== Mouse liver proteome after partial hepatectomy compared with control liver ==

Partial hepatectomy removes part of the mouse liver. The remaining hepatocytes then re-enter the cell cycle and the organ regrows. Whole livers from operated and control mice were analyzed by label-free proteomics.

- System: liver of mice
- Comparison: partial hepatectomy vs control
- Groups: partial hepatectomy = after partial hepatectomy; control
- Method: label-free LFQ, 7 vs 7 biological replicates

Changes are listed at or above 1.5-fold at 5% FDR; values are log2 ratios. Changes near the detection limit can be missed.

Of 3509 proteins tested, 101 were higher and 64 lower in “partial hepatectomy” than in “control”.

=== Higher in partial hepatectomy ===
- Pcna Proliferating cell nuclear antigen	+4.0, 7/7 agree
- Gstm3 Glutathione S-transferase Mu 3	+2.7, 7/7 agree
- Kpna2 Importin subunit alpha-1	+2.4, 7/7 agree
- Abcc3 ATP-binding cassette sub-family C member 3	+2.0, 7/7 agree
- Oat Ornithine aminotransferase, mitochondrial	+1.6, 7/7 agree
- H1-1 Histone H1.1	+1.6, 7/7 agree
- Gsta1 Glutathione S-transferase	+1.6, 7/7 agree
- Tubb6 Tubulin beta-6 chain	+1.5, 7/7 agree
- Cdc34 Ubiquitin-conjugating enzyme E2 R1	+1.3, 6/6 agree
- Mcm2 DNA replication licensing factor MCM2	+1.3, 7/7 agree
- Acmsd 2-amino-3-carboxymuconate-6-semialdehyde decarboxylase	+1.2, 7/7 agree
- Ptgr1 Prostaglandin reductase 1	+1.2, 7/7 agree
- Sqstm1 Sequestosome-1	+1.2, 7/7 agree
- Mcm3 DNA replication licensing factor MCM3	+1.2, 7/7 agree
- Birc6 Dual E2 ubiquitin-conjugating enzyme/E3 ubiquitin-protein ligase BIRC6	+1.1, 7/7 agree
- Prune1 Exopolyphosphatase PRUNE1	+1.1, 7/7 agree
- Ddx27 Probable ATP-dependent RNA helicase DDX27	+1.1, 7/7 agree
- Cdc123 Translation initiation factor eIF2 assembly protein	+1.1, 7/7 agree
- Coq8b Atypical kinase COQ8B, mitochondrial	+1.1, 7/7 agree
- Abhd5 1-acylglycerol-3-phosphate O-acyltransferase ABHD5	+1.1, 7/7 agree
- Rpa1 Replication protein A 70 kDa DNA-binding subunit	+1.1, 7/7 agree
- Jpt2 Jupiter microtubule associated homolog 2	+1.1, 6/7 agree
- Ppp2r1b Serine/threonine-protein phosphatase 2A 65 kDa regulatory subunit A beta isoform	+1.1, 7/7 agree
- Tmx2 Thioredoxin-related transmembrane protein 2	+1.0, 7/7 agree
- Fam25a Protein FAM25A	+1.0, 7/7 agree
- Srxn1 Sulfiredoxin-1	+1.0, 7/7 agree
- Tgm2 Protein-glutamine gamma-glutamyltransferase 2	+1.0, 7/7 agree
- Lgals3bp Galectin-3-binding protein	+1.0, 7/7 agree
- Hmgb2 High mobility group protein B2	+1.0, 7/7 agree
- Abhd6 Monoacylglycerol lipase ABHD6	+1.0, 7/7 agree
- Grb14 Growth factor receptor-bound protein 14	+1.0, 7/7 agree
- Ugt2b35 UDP-glucuronosyltransferase	+1.0, 7/7 agree
- Dtymk Thymidylate kinase	+1.0, 7/7 agree
- Ncbp1 Nuclear cap-binding protein subunit 1	+1.0, 5/5 agree
- Rangap1 Ran GTPase-activating protein 1	+1.0, 7/7 agree
- Mrfap1 MORF4 family-associated protein 1	+1.0, 7/7 agree
- Csrp2 Cysteine and glycine-rich protein 2	+1.0, 7/7 agree
- Rpl22l1 Ribosomal protein eL22-like 1	+1.0, 7/7 agree
- Ubap2 Ubiquitin-associated protein 2	+0.9, 7/7 agree
- Tfrc Transferrin receptor protein 1	+0.9, 7/7 agree
- Rsl1d1 Ribosomal L1 domain-containing protein 1	+0.9, 7/7 agree
- Hmox1 Heme oxygenase 1	+0.9, 7/7 agree
- Cyp1a2 Cytochrome P450 1A2	+0.9, 7/7 agree
- Nnmt Nicotinamide N-methyltransferase	+0.9, 7/7 agree
- Acsl4 Long-chain-fatty-acid--CoA ligase 4	+0.8, 7/7 agree
- Tubb5 Tubulin beta-5 chain	+0.8, 7/7 agree
- Serpinh1 Serpin H1	+0.8, 7/7 agree
- Ipo4 Importin-4	+0.8, 7/7 agree
- Optn Optineurin	+0.8, 7/7 agree
- Cdk1 Cyclin-dependent kinase 1	+0.8, 7/7 agree
- Apoa4 Apolipoprotein A-IV	+0.8, 6/7 agree
- Dpy30 Protein dpy-30 homolog	+0.8, 7/7 agree
- Rbbp7 Histone-binding protein RBBP7	+0.8, 7/7 agree
- Gch1 GTP cyclohydrolase 1	+0.8, 7/7 agree
- Adss2 Adenylosuccinate synthetase isozyme 2	+0.8, 7/7 agree
- Tpt1 Translationally-controlled tumor protein	+0.8, 7/7 agree
- Srd5a1 3-oxo-5-alpha-steroid 4-dehydrogenase 1	+0.8, 6/7 agree
- Jchain Immunoglobulin J chain	+0.8, 7/7 agree
- Tbcel Tubulin-specific chaperone cofactor E-like protein	+0.7, 7/7 agree
- Tagln2 Transgelin-2	+0.7, 7/7 agree
- Impdh2 Inosine-5'-monophosphate dehydrogenase 2	+0.7, 7/7 agree
- Ipo5 Importin-5	+0.7, 7/7 agree
- Nasp Nuclear autoantigenic sperm protein	+0.7, 7/7 agree
- Entpd5 Ectonucleoside triphosphate diphosphohydrolase 5	+0.7, 7/7 agree
- Stk25/Stk24/Stk26 Serine/threonine-protein kinase 25	+0.7, 6/7 agree
- Ipo7 Importin-7	+0.7, 7/7 agree
- Mtrex Exosome RNA helicase MTR4	+0.7, 7/7 agree
- Eppk1 Epiplakin	+0.7, 7/7 agree
- Igha Ig alpha chain C region	+0.7, 7/7 agree
- Tat Tyrosine aminotransferase	+0.7, 7/7 agree
- Nedd4l E3 ubiquitin-protein ligase NEDD4-like	+0.7, 7/7 agree
- Rnf213 E3 ubiquitin-protein ligase RNF213	+0.7, 7/7 agree
- Snta1 Alpha-1-syntrophin	+0.7, 6/6 agree
- Unc45a Protein unc-45 homolog A	+0.7, 7/7 agree
- Gstm2 Glutathione S-transferase Mu 2	+0.7, 7/7 agree
- Grsf1 G-rich sequence factor 1	+0.7, 7/7 agree
- Hnrnpab Heterogeneous nuclear ribonucleoprotein A/B	+0.7, 7/7 agree
- Bag6 Large proline-rich protein BAG6	+0.7, 6/6 agree
- Exoc4 Exocyst complex component 4	+0.7, 7/7 agree
- Igkv8-30 ENSMUSG00000076577 protein	+0.7, 7/7 agree
- Cxadr Coxsackievirus and adenovirus receptor homolog	+0.6, 7/7 agree
- Ifrd2 Interferon-related developmental regulator 2	+0.6, 6/6 agree
- Nap1l1 Nucleosome assembly protein 1-like 1	+0.6, 7/7 agree
- Osbpl9 Oxysterol-binding protein-related protein 9	+0.6, 7/7 agree
- Rbm3 RNA-binding protein 3	+0.6, 7/7 agree
- Paics Bifunctional phosphoribosylaminoimidazole carboxylase/phosphoribosylaminoimidazole succinocarboxamide synthetase	+0.6, 7/7 agree
- Ddx18 ATP-dependent RNA helicase DDX18	+0.6, 6/6 agree
- Golph3 Golgi phosphoprotein 3	+0.6, 7/7 agree
- Sae1 SUMO-activating enzyme subunit 1	+0.6, 7/7 agree
- Mat2a S-adenosylmethionine synthase isoform type-2	+0.6, 7/7 agree
- Pdcd2 Programmed cell death protein 2	+0.6, 7/7 agree
- Tmem167a Protein kish-A	+0.6, 7/7 agree
- Mybbp1a Myb-binding protein 1A	+0.6, 7/7 agree
- Nup155 Nuclear pore complex protein Nup155	+0.6, 7/7 agree
- Zw10 Centromere/kinetochore protein zw10 homolog	+0.6, 7/7 agree
- Tuba1b Tubulin alpha-1B chain	+0.6, 7/7 agree
- Pspc1 Paraspeckle component 1	+0.6, 6/6 agree
- Kpnb1 Importin subunit beta-1	+0.6, 7/7 agree

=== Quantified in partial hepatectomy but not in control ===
- Mcm4 DNA replication licensing factor MCM4	7/7 replicates
- Marco Macrophage receptor MARCO	7/7 replicates
- Mcm6 DNA replication licensing factor MCM6	7/7 replicates

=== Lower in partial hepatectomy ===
- Cyp8b1 7-alpha-hydroxycholest-4-en-3-one 12-alpha-hydroxylase	-2.6, 6/6 agree
- Pdcd4 Programmed cell death protein 4	-1.7, 3/3 agree
- Gjb1 Gap junction beta-1 protein	-1.3, 7/7 agree
- Apcs Serum amyloid P-component	-1.2, 5/5 agree
- Hrg Histidine-rich glycoprotein	-1.2, 7/7 agree
- Gjb2 Gap junction beta-2 protein	-1.2, 6/6 agree
- Saa2 Serum amyloid A-2 protein	-1.1, 7/7 agree
- Apoa2 Apolipoprotein A-II	-1.1, 7/7 agree
- Myh11 Myosin-11	-1.1, 6/7 agree
- Itih1 Inter-alpha-trypsin inhibitor heavy chain H1	-1.1, 7/7 agree
- Saa1 Serum amyloid A-1 protein	-1.1, 7/7 agree
- Cd82 CD82 antigen	-1.1, 7/7 agree
- Lifr Leukemia inhibitory factor receptor	-1.0, 3/3 agree
- Kng1 Kininogen-1	-1.0, 7/7 agree
- Msmo1 Methylsterol monooxygenase 1	-1.0, 6/6 agree
- Nat8f1 N-acetyltransferase 8F1	-1.0, 7/7 agree
- Cpb2 Carboxypeptidase B2	-1.0, 2/2 agree
- Fga Fibrinogen alpha chain	-1.0, 7/7 agree
- Fgg Fibrinogen gamma chain	-0.9, 7/7 agree
- Hp Haptoglobin	-0.9, 7/7 agree
- Mvd Diphosphomevalonate decarboxylase	-0.9, 7/7 agree
- Fdps Farnesyl pyrophosphate synthase	-0.9, 7/7 agree
- Apoh Beta-2-glycoprotein 1	-0.9, 7/7 agree
- Fgb Fibrinogen beta chain	-0.9, 7/7 agree
- Fdft1 Squalene synthase	-0.9, 6/6 agree
- Cyp3a13 Cytochrome P450 3A13	-0.9, 7/7 agree
- Ptprd Receptor-type tyrosine-protein phosphatase delta	-0.8, 5/5 agree
- Cfhr2 BC026782 protein	-0.8, 7/7 agree
- Pigr Polymeric immunoglobulin receptor	-0.8, 7/7 agree
- Itih4 Inter alpha-trypsin inhibitor, heavy chain 4	-0.8, 7/7 agree
- Gck Hexokinase-4	-0.8, 7/7 agree
- Csrp3 Cysteine and glycine-rich protein 3	-0.8, 7/7 agree
- Cpn2 Carboxypeptidase N subunit 2	-0.8, 7/7 agree
- Mug1 Murinoglobulin-1	-0.7, 7/7 agree
- Gys2 Glycogen [starch] synthase, liver	-0.7, 7/7 agree
- Slc10a1 Hepatic sodium/bile acid cotransporter	-0.7, 7/7 agree
- Soat2 Sterol O-acyltransferase 2	-0.7, 7/7 agree
- Cyp7a1 Cytochrome P450 7A1	-0.7, 6/6 agree
- Tdo2 Tryptophan 2,3-dioxygenase	-0.7, 7/7 agree
- Fetub Fetuin-B	-0.7, 7/7 agree
- Apoa1 Apolipoprotein A-I	-0.7, 7/7 agree
- Acss2 Acetyl-coenzyme A synthetase, cytoplasmic	-0.7, 7/7 agree
- Aldoc Fructose-bisphosphate aldolase C	-0.7, 7/7 agree
- C4b/C4a Complement C4-B	-0.7, 7/7 agree
- Fn3k Fructosamine-3-kinase	-0.7, 4/5 agree
- Fcgr2/Fcgr3 Low affinity immunoglobulin gamma Fc region receptor II	-0.7, 7/7 agree
- F9 Coagulation factor IX	-0.7, 7/7 agree
- Pcdh1 Protocadherin 1	-0.7, 7/7 agree
- Azgp1 Zinc-alpha-2-glycoprotein	-0.7, 7/7 agree
- Sorbs3 Vinexin	-0.7, 7/7 agree
- Gls2 Glutaminase liver isoform, mitochondrial	-0.7, 7/7 agree
- F2 Prothrombin	-0.7, 7/7 agree
- 2010315B03Rik Zinc finger protein 2	-0.6, 7/7 agree
- Coq8a Atypical kinase COQ8A, mitochondrial	-0.6, 7/7 agree
- Recql5 ATP-dependent DNA helicase Q5	-0.6, 3/3 agree
- Cfh Complement factor H	-0.6, 7/7 agree
- Gabarapl1 Gamma-aminobutyric acid receptor-associated protein-like 1	-0.6, 7/7 agree
- Plg Plasminogen	-0.6, 7/7 agree
- Sel1l Protein sel-1 homolog 1	-0.6, 7/7 agree
- Itpr2 Inositol 1,4,5-trisphosphate-gated calcium channel ITPR2	-0.6, 7/7 agree
- Serpina1d Alpha-1-antitrypsin 1-4	-0.6, 7/7 agree
- Ptprf Receptor-type tyrosine-protein phosphatase F	-0.6, 3/3 agree
- Serpinf2 Alpha-2-antiplasmin	-0.6, 6/6 agree
- Idi1 Isopentenyl-diphosphate Delta-isomerase 1	-0.6, 7/7 agree

PCNA and several MCM replication-licensing proteins, RPA1 and importin alpha-1 are higher after surgery, marking DNA replication in regenerating liver. Several enzymes of cholesterol synthesis (Msmo1, Mvd, Fdps, Fdft1, Idi1) are lower, as is the bile-acid enzyme Cyp8b1. Many plasma proteins are also lower, including fibrinogen chains, haptoglobin and kininogen, which may reflect altered secretion or differing blood content of the tissue.